== TG O-16:0_22:5_22:5 ==

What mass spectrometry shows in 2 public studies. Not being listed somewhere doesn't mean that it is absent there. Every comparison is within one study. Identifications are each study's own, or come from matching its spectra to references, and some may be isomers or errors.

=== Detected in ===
- testis (Mus musculus) [1 study]
- mPDAC1 cells (Mus musculus) [1 study]
- pancreatic cancer cells (Mus musculus) [1 study]

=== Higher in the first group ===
- KrasG12D; Trp53-null mouse pancreatic ductal adenocarcinoma cells (mPDAC1) cultured in TIFM supplemented with 1.149 mM arginine vs KrasG12D; Trp53-null mouse pancreatic ductal adenocarcinoma cells (mPDAC1) cultured in TIFM; arginine supplementation (1.149 mM) vs none, in TIFM with lipid-replete serum: 2.4× (n=3)

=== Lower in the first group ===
- KrasG12D; Trp53-null mouse pancreatic ductal adenocarcinoma cells (mPDAC1) cultured in RPMI-1640; lipid-depleted vs lipid-replete serum, in RPMI: 4.2× (n=3)
- KrasG12D; Trp53-null mouse pancreatic ductal adenocarcinoma cells (mPDAC1) cultured in TIFM; lipid-depleted vs lipid-replete serum, in TIFM: 5.3× (n=3)
- KrasG12D; Trp53-null mouse pancreatic ductal adenocarcinoma cells (mPDAC1) cultured in TIFM supplemented with 1.149 mM arginine; lipid-depleted vs lipid-replete serum, in TIFM + arginine: 3.6× (n=3)
- testis of 8-10 week old male C57BL/6J mice; Fads2 knockout vs wild type: 8× (n=3)